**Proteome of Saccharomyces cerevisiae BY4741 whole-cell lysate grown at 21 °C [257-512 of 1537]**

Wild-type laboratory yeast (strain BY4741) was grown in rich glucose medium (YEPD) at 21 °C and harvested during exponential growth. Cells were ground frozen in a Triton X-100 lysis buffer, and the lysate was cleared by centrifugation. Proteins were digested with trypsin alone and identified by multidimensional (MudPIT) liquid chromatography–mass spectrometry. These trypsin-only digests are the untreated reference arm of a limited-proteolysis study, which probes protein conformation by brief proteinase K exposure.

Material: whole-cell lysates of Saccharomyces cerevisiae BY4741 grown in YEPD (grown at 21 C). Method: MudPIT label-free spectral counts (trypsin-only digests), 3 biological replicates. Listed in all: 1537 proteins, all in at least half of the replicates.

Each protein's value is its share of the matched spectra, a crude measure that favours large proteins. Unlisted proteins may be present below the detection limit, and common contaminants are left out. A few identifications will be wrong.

TIF5 [P38431]: 0.069%; RPL28 [P02406]: 0.069%; RRP1 [P35178]: 0.069%; CCT6 [P39079]: 0.069%; MRH1 [Q12117]: 0.068%; CPA2 [P03965]: 0.068%; VMA8 [P32610]: 0.068%; ERG11 [P10614]: 0.067%; GUK1 [P15454]: 0.067%; XRN1 [P22147]: 0.067%; ATP16 [Q12165]: 0.067%, detected in 2 of 3; GLT1 [Q12680]: 0.066%; NOP1 [P15646]: 0.066%; PRO2 [P54885]: 0.066%; MAE1 [P36013]: 0.066%; ARO1 [P08566]: 0.066%; CAM1 [P29547]: 0.065%; DBP2 [P24783]: 0.065%; FRS1 [P15624]: 0.065%; TRX2 [P22803]: 0.065%; HCR1 [Q05775]: 0.065%; CDC33 [P07260]: 0.065%; HHT1 [P61830]: 0.064%; ADE3 [P07245]: 0.064%; SER1 [P33330]: 0.064%; DYS1 [P38791]: 0.063%.
CCT8 [P47079]: 0.063%; ARO3 [P14843]: 0.063%; HOM2 [P13663]: 0.062%; VMA7 [P39111]: 0.062%; TUB2 [P02557]: 0.062%; GCN20 [P43535]: 0.062%; SOD1 [P00445]: 0.062%; RPL24A [P04449]: 0.061%; SEC53 [P07283]: 0.061%; PDR5 [P33302]: 0.061%; HTS1 [P07263]: 0.06%; TRP2 [P00899]: 0.06%; HEM15 [P16622]: 0.06%; COP1 [P53622]: 0.06%; AAT2 [P23542]: 0.059%; DPM1 [P14020]: 0.059%; VTC4 [P47075]: 0.059%; MDN1 [Q12019]: 0.059%; SEC16 [P48415]: 0.059%; CCT4 [P39078]: 0.059%; RPA190 [P10964]: 0.059%; NCL1 [P38205]: 0.058%; RPS23B [P0CX30]: 0.058%; CDC37 [P06101]: 0.058%; SEC21 [P32074]: 0.058%; APA1 [P16550]: 0.057%.
CBF5 [P33322]: 0.057%; NHP6A [P11632]: 0.057%; YNK1 [P36010]: 0.056%; RPL6A [Q02326]: 0.056%; WRS1 [Q12109]: 0.056%; NP_014152.1 (cysteine--tRNA ligase): 0.055%; NAP1 [P25293]: 0.055%; ADE12 [P80210]: 0.055%; LHP1 [P33399]: 0.055%; PYC2 [P32327]: 0.055%; SPF1 [P39986]: 0.055%; SPE3 [Q12074]: 0.055%; YPR1 [Q12458]: 0.055%; YKL033W-A [Q86ZR7]: 0.054%; URA5 [P13298]: 0.054%; NOP7 [P53261]: 0.054%; QCR2 [P07257]: 0.054%; YNL134C [P53912]: 0.053%; TRX1 [P22217]: 0.053%; PDA1 [P16387]: 0.053%; NSP1 [P14907]: 0.053%; ADE1 [P27616]: 0.053%; GPD1 [Q00055]: 0.053%; GSP1/GSP2 [P32835]: 0.052%; LSP1 [Q12230]: 0.052%; VMA13 [P41807]: 0.052%.
PAA1 [Q12447]: 0.052%; LSC1 [P53598]: 0.052%; SHM1 [P37292]: 0.052%; RPL27B/RPL27A [P0C2H7]: 0.051%, detected in 2 of 3; ADH6 [Q04894]: 0.051%; ANB1 [P19211]: 0.051%; MIR1 [P23641]: 0.051%; ATP5 [P09457]: 0.05%; SSA4 [P22202]: 0.05%; MDH1 [P17505]: 0.05%; IDP1 [P21954]: 0.05%; ZWF1 [P11412]: 0.05%; PAC10 [P48363]: 0.05%; RPL21A [Q02753]: 0.05%; GLN1 [P32288]: 0.049%; SOD2 [P00447]: 0.049%; CCT3 [P39077]: 0.049%; CAR2 [P07991]: 0.049%; PYP1 [P53981]: 0.049%; TOM40 [P23644]: 0.049%; PDX1 [P16451]: 0.048%; LYS9 [P38999]: 0.048%; SEC31 [P38968]: 0.048%; SIS1 [P25294]: 0.047%; CIC1 [P38779]: 0.047%; DLD3 [P39976]: 0.047%.
FUR1 [P18562]: 0.047%; GLY1 [P37303]: 0.047%; HXT3 [P32466]: 0.047%; CCP1 [P00431]: 0.047%; RIB3 [Q99258]: 0.046%; RIM1 [P32445]: 0.046%; MRP8 [P35719]: 0.046%; HPT1 [Q04178]: 0.046%; SER3 [P40054]: 0.046%; PFY1 [P07274]: 0.046%; RPS13 [P05756]: 0.046%; SAC6 [P32599]: 0.046%; HRP1 [Q99383]: 0.046%; TPD3 [P31383]: 0.045%; GRX2 [P17695]: 0.045%; RRP12 [Q12754]: 0.045%; RPT5 [P33297]: 0.045%; ARB1 [P40024]: 0.045%; RPT3 [P33298]: 0.045%; MDM38 [Q08179]: 0.045%; LAT1 [P12695]: 0.045%; ARF2 [P19146]: 0.045%; YLR179C [Q06252]: 0.044%; DAK1 [P54838]: 0.044%; HEM13 [P11353]: 0.044%; NCP1 [P16603]: 0.044%.
DBP3 [P20447]: 0.044%; MAP1 [Q01662]: 0.044%; RPL8A [P17076]: 0.043%; RPS0B [P46654]: 0.043%; TIF35 [Q04067]: 0.043%; DHH1 [P39517]: 0.043%; FSH1 [P38777]: 0.043%; RDL1 [Q12305]: 0.043%; HEM1 [P09950]: 0.043%; MNP1 [P53163]: 0.042%; IMD4 [P50094]: 0.042%; COF1 [Q03048]: 0.042%; PAT1 [P25644]: 0.042%; CCT7 [P42943]: 0.042%; FPR3 [P38911]: 0.042%; PST2 [Q12335]: 0.042%; SUP35 [P05453]: 0.042%; YMR099C [Q03161]: 0.042%; ZEO1 [Q08245]: 0.042%; NAT1 [P12945]: 0.041%; KAP95 [Q06142]: 0.041%; THR1 [P17423]: 0.041%; CPR6 [P53691]: 0.041%; GCD11 [P32481]: 0.041%; RPN5 [Q12250]: 0.041%; LEU4 [P06208]: 0.041%.
HNT1 [Q04344]: 0.04%; MDH3 [P32419]: 0.04%; PHO88 [P38264]: 0.04%; EDE1 [P34216]: 0.04%; RIB4 [P50861]: 0.04%; ERB1 [Q04660]: 0.04%; HTB2 [P02294]: 0.039%; ARG4 [P04076]: 0.039%; ALD4 [P46367]: 0.039%; MLC1 [P53141]: 0.039%; SEC14 [P24280]: 0.039%; RPN1 [P38764]: 0.039%; CCT5 [P40413]: 0.038%; NFU1 [P32860]: 0.038%; TUB1 [P09733]: 0.038%; CRN1 [Q06440]: 0.038%; NP_011083.3 (hypothetical protein YER156C): 0.038%; GRE2 [Q12068]: 0.037%; NUP2 [P32499]: 0.037%; CPR5 [P35176]: 0.037%; RVS161 [P25343]: 0.037%; CRM1 [P30822]: 0.037%; WTM1 [Q12363]: 0.037%; URA6 [P15700]: 0.037%; ARA1 [P38115]: 0.036%; NET1 [P47035]: 0.036%.
VTC2 [P43585]: 0.036%; TUF1 [P02992]: 0.036%; RPN8 [Q08723]: 0.036%; NOG1 [Q02892]: 0.036%; NHP2 [P32495]: 0.036%; SRV2 [P17555]: 0.036%; RPB2 [P08518]: 0.036%; KES1 [P35844]: 0.036%; HMF1 [P40037]: 0.036%; ADH3 [P07246]: 0.036%; IDH1 [P28834]: 0.036%; IDI1 [P15496]: 0.035%; RPL6B [P05739]: 0.035%; GET3 [Q12154]: 0.035%; FAA1 [P30624]: 0.035%; RPN2 [P32565]: 0.035%; APE2 [P32454]: 0.035%; CIT1 [P00890]: 0.034%; PDB1 [P32473]: 0.034%; FET3 [P38993]: 0.034%; PDC5 [P16467]: 0.034%; ADE16 [P54113]: 0.034%; NOC2 [P39744]: 0.034%; NP_015099.1 (hypothetical protein YPL225W): 0.034%; SPA2 [P23201]: 0.034%; FAA4 [P47912]: 0.034%.
GFA1 [P14742]: 0.033%; MRT4 [P33201]: 0.033%; RPL14B [P38754]: 0.033%; RPC53 [P25441]: 0.033%; YMR315W [Q04869]: 0.033%; MIS1 [P09440]: 0.033%; RPL33A [P05744]: 0.033%; COR1 [P07256]: 0.033%; CPR3 [P25719]: 0.033%; YTM1 [Q12024]: 0.033%; RPN12 [P32496]: 0.033%; RVB1 [Q03940]: 0.033%; PAN1 [P32521]: 0.033%; DBP5 [P20449]: 0.032%; RPL34A/RPL34B [P87262]: 0.032%; LYS20 [P48570]: 0.032%; AAH1 [P53909]: 0.032%; PMT2 [P31382]: 0.032%; RPO21 [P04050]: 0.032%; HAS1 [Q03532]: 0.032%; ACB1 [P31787]: 0.032%; YPT1 [P01123]: 0.031%; RAP1 [P11938]: 0.031%; RLI1 [Q03195]: 0.031%; UBP1 [P25037]: 0.031%; AAP1 [P37898]: 0.031%.
RNQ1 [P25367]: 0.031%; GDI1 [P39958]: 0.031%; CCS1 [P40202]: 0.031%; LTV1 [P34078]: 0.031%; BGL2 [P15703]: 0.031%; YCP4 [P25349]: 0.031%; HAM1 [P47119]: 0.031%; BFR2 [Q06631]: 0.031%; SHE10 [P53075]: 0.031%; NOP10 [Q6Q547]: 0.03%, detected in 2 of 3; MTR4 [P47047]: 0.03%; HSP82 [P02829]: 0.03%; MDY2 [Q12285]: 0.03%; SEC63 [P14906]: 0.03%; MAK21 [Q12176]: 0.03%; SAM4 [Q08985]: 0.03%; NUM1 [Q00402]: 0.03%; RPN11 [P43588]: 0.029%; DEF1 [P35732]: 0.029%; HEM2 [P05373]: 0.029%; PDR16 [P53860]: 0.029%; CAJ1 [P39101]: 0.029%.